# Akt1 RAC-alpha serine/threonine-protein kinase in Rattus norvegicus

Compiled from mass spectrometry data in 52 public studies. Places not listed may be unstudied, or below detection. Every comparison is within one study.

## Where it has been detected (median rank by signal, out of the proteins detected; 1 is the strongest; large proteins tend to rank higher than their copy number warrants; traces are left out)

- INS-1 832/13 cells — no. 890 of 3200 (1 study)
- lateral septum — no. 1100 of 3800 (1 study)
- cardiomyocytes — no. 1200 of 4200 (2 studies, 1200 to 1300)
- neurointermediate lobe of pituitary — no. 1700 of 7400 (2 studies, 1000 to 2400)
- right ventricle — no. 1500 of 5300 (1 study)
- heart ventricle — no. 1000 of 2100 (1 study)
- spinal cord — no. 1800 of 6200 (3 studies, 1500 to 3400)
- left atrium — no. 1700 of 5600 (1 study)
- right atrium — no. 1800 of 5700 (1 study)
- left ventricle — no. 1700 of 5400 (1 study)
- RCS cells — no. 1400 of 3400 (1 study)
- cardiac fibroblasts — no. 1300 of 2800 (1 study)
- primitive heart tube — no. 2300 of 7100 (1 study)
- INS-1E cells — no. 2800 of 10000 (1 study)
- hippocampus — no. 2100 of 5600 (5 studies, 1800 to 2900)
- lung — no. 2300 of 6400 (2 studies, 1700 to 2800)
- heart left ventricle — no. 1700 of 3300 (3 studies, 1500 to 2100)
- oligodendrocyte precursor cells — no. 1700 of 3400 (1 study)
- kidney tubules — no. 2300 of 5900 (1 study)
- ovary — no. 1500 of 2400 (1 study)
- cortical neurons — no. 2300 of 4700 (1 study)
- astrocytes — no. 2000 of 3700 (1 study)
- frontal cortex — no. 2700 of 6700 (1 study)
- Sertoli cells — no. 2200 of 4400 (1 study)
- NR8383 cells — no. 2600 of 6000 (1 study)
- PC12 cells — no. 1800 of 2900 (2 studies, 1000 to 2600)
- trigeminal ganglion — no. 2400 of 4800 (1 study)
- testis — no. 1900 of 2900 (1 study)
- spleen — no. 1800 of 2600 (1 study)
- R28 cells — no. 2400 of 4200 (1 study)
- bone marrow mesenchymal stromal cells — no. 3200 of 7300 (1 study)
- heart — no. 2700 of 4600 (5 studies, 1900 to 3000)
- glomerulus — no. 3100 of 6200 (1 study)
- INS-1 cells — no. 2800 of 5000 (1 study)
- brain — no. 2400 of 3600 (4 studies, 1800 to 3100)
- heart primordium — no. 3500 of 7200 (1 study)
- cultured neuronal cells — no. 3400 of 6300 (1 study)
- cerebellar white matter — no. 3000 of 4900 (1 study)
- liver — no. 3600 of 5600 (2 studies, 2800 to 4500)
- kidney — no. 4500 of 7600 (2 studies, 4000 to 5100)

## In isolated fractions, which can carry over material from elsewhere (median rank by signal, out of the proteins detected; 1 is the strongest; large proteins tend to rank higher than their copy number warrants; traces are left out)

- INS-1E cells, cytoplasm — no. 1300 of 6800 (1 study)
- L6 myoblasts, membranes — no. 1800 of 6200 (1 study)

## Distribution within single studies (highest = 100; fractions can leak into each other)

- tumor cell spheroids 100, angiotumoroids 49, microvascular fragment spheroids 43
- fractions of INS-1E cells: cytoplasm 100, whole 28, membranes 4

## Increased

- rat PC12 cells (total cell lysate) | ATG5 knockout vs wild type | 1.5-fold (n=3)

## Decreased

- angiotumoroids of primary rat breast tumor cells co-cultured with adipose-derived microvascular fragments in low-attachment culture vs spheroids of primary rat breast tumor cells grown in low-attachment culture | angiotumoroid (tumor cells plus microvascular fragments) vs tumor cell spheroid | 2-fold (n=4)

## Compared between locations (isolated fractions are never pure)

- Rattus norvegicus INS-1E cells | cytoplasm vs total lysate | 2.3-fold higher (n=3)
- Rattus norvegicus INS-1E cells | membrane fraction vs total lysate | 8.5-fold lower (n=3)

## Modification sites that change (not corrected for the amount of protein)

- S129 phosphorylation (P47196): differentiated rat L6 myotubes | hyperosmotic stress vs untreated | 1.7-fold higher (n=3)